# Macaca mulatta GLO1 (Lactoylglutathione lyase)

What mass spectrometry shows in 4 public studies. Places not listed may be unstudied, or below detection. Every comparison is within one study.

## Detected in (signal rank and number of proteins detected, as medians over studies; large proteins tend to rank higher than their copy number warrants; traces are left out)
- fallopian tube  no. 250 of 6400 (1 study)
- hippocampus  no. 310 of 5800 (1 study)
- uterus  no. 320 of 4800 (1 study)
- ovary  no. 320 of 4400 (1 study)
- kidney  no. 370 of 5900 (1 study)
- supramarginal gyrus  no. 390 of 6200 (1 study)
- liver  no. 360 of 4900 (1 study)
- hypothalamus  no. 420 of 6100 (1 study)
- skeletal muscle  no. 250 of 2000 (1 study)
- adrenal gland  no. 480 of 7100 (1 study)
- aortic arch  no. 400 of 4800 (1 study)
- femoral artery  no. 380 of 3500 (1 study)
- superior temporal gyrus  no. 510 of 6000 (1 study)
- spleen  no. 550 of 6400 (1 study)
- frontal pole  no. 530 of 6000 (1 study)
- pituitary gland  no. 590 of 7200 (1 study)
- heart  no. 410 of 3300 (1 study)
- skin of back  no. 530 of 5300 (1 study)
- stomach  no. 620 of 6600 (1 study)
- cecum  no. 650 of 6500 (1 study)
- thyroid gland  no. 600 of 5000 (1 study)
- lung  no. 690 of 6200 (1 study)
- carotid artery  no. 600 of 4500 (1 study)
- facial skin  no. 540 of 3400 (1 study)
- ileocecum  no. 730 of 5300 (1 study)
- thymus  no. 890 of 6800 (1 study)
- duodenum  no. 850 of 5900 (1 study)
- seminal plasma  no. 460 of 1600 (1 study)
- pancreas  no. 870 of 5300 (1 study)
- femoral vein  no. 700 of 3300 (1 study)
- entorhinal cortex  no. 470 of 1300 (1 study)
- primary visual cortex  no. 500 of 1200 (1 study)
- dorsolateral prefrontal cortex  no. 590 of 1100 (1 study)

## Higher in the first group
- gestation day 110 vs day 85, in albumin-depleted amniotic fluid from pregnant rhesus macaques: 1.4-fold (n=7)